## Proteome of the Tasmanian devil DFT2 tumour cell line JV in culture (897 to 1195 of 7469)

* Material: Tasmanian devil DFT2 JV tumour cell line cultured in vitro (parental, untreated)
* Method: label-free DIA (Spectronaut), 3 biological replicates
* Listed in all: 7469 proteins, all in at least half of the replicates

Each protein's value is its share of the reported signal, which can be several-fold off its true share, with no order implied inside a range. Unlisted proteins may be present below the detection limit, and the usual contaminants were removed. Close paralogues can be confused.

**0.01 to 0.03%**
* A0A7N4NZV7 E2 ubiquitin-conjugating enzyme
* A0A7N4P5T2 Ig-like domain-containing protein
* A0A7N4PBR4 RRM domain-containing protein
* A0A7N4PH42 V-SNARE coiled-coil homology domain-containing protein
* A0A7N4PPI5 RALY RNA binding protein like
* ACADSB Acyl-CoA dehydrogenase short/branched chain
* ACOX1 Acyl-coenzyme A oxidase
* ACP2 Acid phosphatase 2, lysosomal
* ACSL3 Acyl-CoA synthetase long chain family member 3
* ACSS2 propionate--CoA ligase
* AHCY Adenosylhomocysteinase
* AIFM1 Apoptosis inducing factor mitochondria associated 1
* ALDH6A1 Aldehyde dehydrogenase 6 family member A1
* ANTXRL Anthrax toxin receptor
* ANXA4 Annexin
* AP1M1 AP-1 complex subunit mu-1
* AP2B1 AP complex subunit beta
* AP3B1 AP-3 complex subunit beta
* API5 Apoptosis inhibitor 5
* ARHGAP1 Rho GTPase activating protein 1
* ATP2A3 Calcium-transporting ATPase
* ATP5IF1 ATPase inhibitor, mitochondrial
* ATP5MF ATP synthase subunit f, mitochondrial
* ATP6V0A1 V-type proton ATPase subunit a
* BAG2 BAG cochaperone 2
* BAG6 BCL2-associated athanogene 6
* CAD CAD protein
* CARS1 cysteine--tRNA ligase
* CAST Calpastatin
* CDIPT CDP-diacylglycerol--inositol 3-phosphatidyltransferase
* CFL2 ADF-H domain-containing protein
* CNN2 Calponin
* CNOT1 CCR4-NOT transcription complex subunit 1
* COL6A3 Collagen type VI alpha 3 chain
* COLGALT1 Collagen beta(1-O)galactosyltransferase 1
* COPS4 COP9 signalosome complex subunit 4
* COX2 Cytochrome c oxidase subunit 2
* COX5A Cytochrome c oxidase subunit 5A, mitochondrial
* CPNE3 Copine 3
* CSDE1 Cold shock domain containing E1
* CSNK2A1 Protein kinase domain-containing protein
* CSRP1 Cysteine and glycine rich protein 1
* CTNNB1 Catenin beta 1
* CUL4A Cullin 4A
* CYBC1 Essential for reactive oxygen species protein
* CYFIP1 Cytoplasmic FMR1-interacting protein
* DAG1 Dystroglycan 1
* DCTN3 Dynactin subunit 3
* DDX6 RNA helicase
* DLD Dihydrolipoyl dehydrogenase
* DNAJA2 DnaJ heat shock protein family (Hsp40) member A2
* DNAJA3 DnaJ heat shock protein family (Hsp40) member A3
* DNAJC10 DnaJ homolog subfamily C member 10
* DNM1L Dynamin 1 like
* DPM1 Dolichol-phosphate mannosyltransferase subunit 1
* DPP3 Dipeptidyl peptidase 3
* DRG1 Developmentally regulated GTP binding protein 1
* DST SH3 domain-containing protein
* DUT Deoxyuridine 5'-triphosphate nucleotidohydrolase
* DYNC1I2 Dynein cytoplasmic 1 intermediate chain 2
* DYNC1LI1 Dynein light intermediate chain
* ECHDC2 Enoyl-CoA hydratase domain containing 2
* ECI2 Enoyl-CoA delta isomerase 2
* EHD1 EH domain containing 1
* EIF1B SUI1 domain-containing protein
* EIF3M Eukaryotic translation initiation factor 3 subunit M
* EIF5B Eukaryotic translation initiation factor 5B
* ELAVL3 ELAV-like protein
* ELOVL1 Elongation of very long chain fatty acids protein 1
* ELP1 Elongator complex protein 1
* EMC2 ER membrane protein complex subunit 2
* EMC3 ER membrane protein complex subunit 3
* EML4 EMAP like 4
* EMP1 Epithelial membrane protein 1
* ENO2 phosphopyruvate hydratase
* EPB41L3 Erythrocyte membrane protein band 4.1 like 3
* ESD S-formylglutathione hydrolase
* ETFB Electron transfer flavoprotein subunit beta
* EZR Ezrin
* FARP1 FERM, ARH/RhoGEF and pleckstrin domain protein 1
* FERMT2 FERM domain containing kindlin 2
* FKBP10 peptidylprolyl isomerase
* FXR1 RNA-binding protein FXR1
* G3VJB0 Sushi domain-containing protein
* GAR1 H/ACA ribonucleoprotein complex subunit
* GARS1 Glycine--tRNA ligase
* GCDH Glutaryl-CoA dehydrogenase
* GCN1 GCN1 activator of EIF2AK4
* GFM1 Elongation factor G, mitochondrial
* GLG1 Golgi apparatus protein 1
* GLOD4 Glyoxalase domain containing 4
* GLRX3 Glutaredoxin 3
* GMPR2 GMP reductase
* GNA11 G protein subunit alpha 11
* GNAQ G protein subunit alpha q
* GNPDA1 Glucosamine-6-phosphate isomerase
* GPC1 Glypican 1
* GPD2 Glycerol-3-phosphate dehydrogenase
* GPX1 Glutathione peroxidase
* GPX4 Glutathione peroxidase
* GSPT1 Tr-type G domain-containing protein
* HAUS5 HAUS augmin like complex subunit 5
* HDGFL2 PWWP domain-containing protein
* HEXB Beta-hexosaminidase
* HK1 hexokinase
* HMOX1 Heme oxygenase
* HNRNPA0 RRM domain-containing protein
* HNRNPLL Heterogeneous nuclear ribonucleoprotein L like
* HNRNPUL2 Heterogeneous nuclear ribonucleoprotein U like 2
* HS2ST1 Heparan sulfate 2-O-sulfotransferase 1
* HSD17B4 Hydroxysteroid 17-beta dehydrogenase 4
* HSDL2 Hydroxysteroid dehydrogenase like 2
* HSPB6 Heat shock protein family B (small) member 6
* HUWE1 HECT-type E3 ubiquitin transferase
* IDE Insulin degrading enzyme
* IGFBP5 Insulin-like growth factor-binding protein 5
* IQGAP1 IQ motif containing GTPase activating protein 1
* IQGAP2 IQ motif containing GTPase activating protein 2
* ITGAV Integrin subunit alpha V
* ITIH3 Inter-alpha-trypsin inhibitor heavy chain 3
* KRAS KRAS proto-oncogene, GTPase
* KRT14 IF rod domain-containing protein
* L1CAM L1 cell adhesion molecule
* LAMB1 Laminin subunit beta 1
* LAMTOR3 Ragulator complex protein LAMTOR3
* LARP1 La ribonucleoprotein 1, translational regulator
* LBR Delta(14)-sterol reductase LBR
* LMAN1 Lectin, mannose binding 1
* LMAN2L Lectin, mannose binding 2 like
* LOC100920732 Ribosomal protein L39
* LOC100920969 Carbonyl reductase (NADPH)
* LOC100921220 Myosin heavy chain 1
* LOC100922461 Cytochrome c oxidase subunit 6B1
* LOC100922817 Solute carrier family 25 member 1
* LOC100928872 Prealbumin-like fold domain-containing protein
* LOC100929216 Serpin domain-containing protein
* LOC100930609 DJ-1/PfpI domain-containing protein
* LOC100932208 Uncharacterized protein
* LOC100935198 DnaJ heat shock protein family (Hsp40) member A1
* LOC105749295 Serpin domain-containing protein
* LONP1 Lon protease homolog, mitochondrial
* LPP LIM domain containing preferred translocation partner in lipoma
* LRPAP1 LDL receptor related protein associated protein 1
* LSM14A LSM14A mRNA processing body assembly factor
* LSM4 U6 snRNA-associated Sm-like protein LSm4
* LSS Terpene cyclase/mutase family member
* MAP3K11 mitogen-activated protein kinase kinase kinase
* MARS1 Methionine--tRNA ligase, cytoplasmic
* MAT2B Methionine adenosyltransferase 2 subunit beta
* MBNL1 Muscleblind like splicing regulator 1
* MCM2 DNA replication licensing factor MCM2
* MCM4 DNA replication licensing factor MCM4
* MCM6 DNA replication licensing factor MCM6
* ME1 Malic enzyme
* MGST3 Microsomal glutathione S-transferase 3
* MOGS Mannosyl-oligosaccharide glucosidase
* MPP1 55 kDa erythrocyte membrane protein
* MTA2 Metastasis associated 1 family member 2
* MTDH Metadherin
* MTHFD2 methenyltetrahydrofolate cyclohydrolase
* NANS AFP-like domain-containing protein
* NAP1L4 Nucleosome assembly protein 1 like 4
* NASP Nuclear autoantigenic sperm protein
* NCSTN Nicastrin
* NDUFA13 NADH dehydrogenase [ubiquinone] 1 alpha subcomplex subunit 13
* NDUFA2 NADH dehydrogenase [ubiquinone] 1 alpha subcomplex subunit 2
* NDUFB10 NADH dehydrogenase [ubiquinone] 1 beta subcomplex subunit 10
* NDUFB6 NADH dehydrogenase [ubiquinone] 1 beta subcomplex subunit 6
* NDUFS2 NADH dehydrogenase [ubiquinone] iron-sulfur protein 2, mitochondrial
* NDUFS3 NADH dehydrogenase [ubiquinone] iron-sulfur protein 3, mitochondrial
* NDUFV1 NADH dehydrogenase [ubiquinone] flavoprotein 1, mitochondrial
* NIPSNAP2 NIPSNAP domain-containing protein
* NLN Neurolysin
* NMRAL1 NmrA-like domain-containing protein
* NMT1 Glycylpeptide N-tetradecanoyltransferase
* NOP58 NOP58 ribonucleoprotein
* NRDC Nardilysin convertase
* NSFL1C NSFL1 cofactor p47
* NUCB2 EF-hand domain-containing protein
* NUDT5 Nudix hydrolase 5
* NUP205 Nucleoporin 205
* OTUB1 ubiquitinyl hydrolase 1
* PABPN1 Poly(A) binding protein nuclear 1
* PAPSS1 3'-phosphoadenosine 5'-phosphosulfate synthase 1
* PAXBP1 PAX3 and PAX7 binding protein 1
* PCK2 phosphoenolpyruvate carboxykinase (GTP)
* PDLIM7 PDZ and LIM domain 7
* PFAS phosphoribosylformylglycinamidine synthase
* PFN2 Profilin
* PHF2 PHD finger protein 2
* PLBD2 Phospholipase B-like
* PLD3 Phospholipase D family member 3
* PMPCB Peptidase, mitochondrial processing subunit beta
* POGLUT2 Protein O-glucosyltransferase 2
* PPP1R7 Protein phosphatase 1 regulatory subunit 7
* PPP2R5D Serine/threonine-protein phosphatase 2A 56 kDa regulatory subunit
* PPP3CB Serine/threonine-protein phosphatase
* PPP4C Serine/threonine-protein phosphatase
* PRDX2 Peroxiredoxin 2
* PRKAR1A Protein kinase cAMP-dependent type I regulatory subunit alpha
* PRKRA Protein activator of interferon induced protein kinase EIF2AK2
* PRMT5 Protein arginine N-methyltransferase 5
* PRPF19 Pre-mRNA-processing factor 19
* PRPF8 Pre-mRNA processing factor 8
* PRR3 C3H1-type domain-containing protein
* PRXL2A Uncharacterized protein
* PSAP Prosaposin
* PSIP1 PC4 and SFRS1 interacting protein 1
* PSMD4 26S proteasome non-ATPase regulatory subunit 4
* PSMD5 26S proteasome non-ATPase regulatory subunit 5
* PSMD9 26S proteasome non-ATPase regulatory subunit 9
* PTPDC1 Protein tyrosine phosphatase domain containing 1
* PUF60 Poly(U)-binding-splicing factor PUF60
* PYCR3 Pyrroline-5-carboxylate reductase
* RAB13 RAB13, member RAS oncogene family
* RAB34 RAB34, member RAS oncogene family
* RAB5A RAB5A, member RAS oncogene family
* RAD23A RAD23 homolog A, nucleotide excision repair protein
* RAI14 Retinoic acid induced 14
* RAP2A Ras-related protein Rap-2
* RAVER1 Ribonucleoprotein, PTB binding 1
* RCN3 Reticulocalbin 3
* RMDN3 Regulator of microtubule dynamics 3
* RNPS1 RNA-binding protein with serine-rich domain 1
* RPA1 Replication protein A subunit
* RPL22L1 Ribosomal protein L22 like 1
* RPL37A Ribosomal protein L37a
* RPS17 Small ribosomal subunit protein eS17
* RPS27A Ubiquitin-ribosomal protein eS31 fusion protein
* SAE1 SUMO1 activating enzyme subunit 1
* SAMM50 SAMM50 sorting and assembly machinery component
* SAP18 Histone deacetylase complex subunit SAP18
* SCO1 Synthesis of cytochrome C oxidase 1
* SDCBP Syndecan binding protein
* SDCCAG8 Serologically defined colon cancer antigen 8
* SDHB Succinate dehydrogenase [ubiquinone] iron-sulfur subunit, mitochondrial
* SEC22B Vesicle-trafficking protein SEC22b
* SEC23A Protein transport protein SEC23
* SEC24C SEC24 homolog C, COPII coat complex component
* SETD1A SET domain containing 1A, histone lysine methyltransferase
* SF3A1 Splicing factor 3a subunit 1
* SF3A3 Splicing factor 3a subunit 3
* SF3B2 SAP domain-containing protein
* SH3GLB1 Endophilin-B1
* SH3PXD2A SH3 and PX domains 2A
* SLC25A13 Solute carrier family 25 member 13
* SLC25A29 Solute carrier family 25 member 29
* SLC2A1 Solute carrier family 2, facilitated glucose transporter member 1
* SMARCA5 SWI/SNF related, matrix associated, actin dependent regulator of chromatin, subfamily a, member 5
* SMCHD1 Structural maintenance of chromosomes flexible hinge domain containing 1
* SNRNP200 Activating signal cointegrator 1 complex subunit 3
* SNRPA U1 small nuclear ribonucleoprotein A
* SNRPF Sm protein F
* SNTB2 Syntrophin beta 2
* SNX12 PX domain-containing protein
* SPTLC1 Aminotransferase class I/classII domain-containing protein
* SRSF5 Serine and arginine rich splicing factor 5
* SRSF9 Serine and arginine rich splicing factor 9
* SSR3 Translocon-associated protein subunit gamma
* SSR4 Translocon-associated protein subunit delta
* SWAP70 Switching B cell complex subunit SWAP70
* TAX1BP3 PDZ domain-containing protein
* TCERG1 Transcription elongation regulator 1
* TFCP2 Grh/CP2 DB domain-containing protein
* THRAP3 Thyroid hormone receptor associated protein 3
* TM9SF4 Transmembrane 9 superfamily member
* TMED5 GOLD domain-containing protein
* TMEM131L Transmembrane 131 like
* TMEM9B TMEM9 domain family member B
* TMOD3 Tropomodulin 3
* TOM1 Target of myb1 membrane trafficking protein
* TOMM70 Translocase of outer mitochondrial membrane 70
* TPR Nucleoprotein TPR
* TRA2B RRM domain-containing protein
* TUBA8 Tubulin alpha chain
* TWF1 Twinfilin actin binding protein 1
* TXNDC17 Thioredoxin domain-containing protein 17
* TXNRD1 thioredoxin-disulfide reductase
* UBA2 SUMO-activating enzyme subunit 2
* UBE2L3 UBC core domain-containing protein
* UBE2V2 Ubiquitin conjugating enzyme E2 V2
* UBL4A Ubiquitin-like protein 4A
* UBTF Upstream binding transcription factor
* UBXN1 UBX domain protein 1
* UCHL1 Ubiquitin carboxyl-terminal hydrolase
* UFC1 Ubiquitin-fold modifier-conjugating enzyme 1
* UFSP2 UFM1 specific peptidase 2
* UGGT1 UDP-glucose glycoprotein glucosyltransferase 1
* UGP2 UTP--glucose-1-phosphate uridylyltransferase
* UQCRB Cytochrome b-c1 complex subunit 7
* USP39 ubiquitinyl hydrolase 1
* VAMP5 Vesicle associated membrane protein 5
* VAPB VAMP associated protein B and C
* VPS29 Vacuolar protein sorting-associated protein 29
* VPS4B vesicle-fusing ATPase
* WARS1 Tryptophan--tRNA ligase, cytoplasmic
* XPO1 Exportin 1
* YBX3 CSD domain-containing protein
* ZYX Zyxin